Neurospora crassa NCU06914 (histidine--tRNA ligase)

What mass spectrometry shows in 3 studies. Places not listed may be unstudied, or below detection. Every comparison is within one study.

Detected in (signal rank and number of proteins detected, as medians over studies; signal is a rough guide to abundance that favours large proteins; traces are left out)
• mycelium | #270 of 3600 (1 study)
• cultured cells | #420 of 3200 (2 studies, 260 to 580)
• conidia | #560 of 3600 (1 study)